Title: Peroxisomal membrane protein PEX14 (I79_018868), Cricetulus griseus

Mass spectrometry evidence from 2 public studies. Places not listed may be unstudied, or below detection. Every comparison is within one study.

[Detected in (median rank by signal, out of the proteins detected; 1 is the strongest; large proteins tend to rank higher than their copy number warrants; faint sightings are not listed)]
CHO-K1GS cells [no. 1300 of 4700 (1 study)]
CHO-K1 cells [no. 1600 of 3700 (2 studies, 840 to 2300)]

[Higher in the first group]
stationary phase (168 h) vs exponential growth phase (96 h) — non-antibody-producing CHO-K1GS cells grown in shake-flask culture — 1.6x (n=4)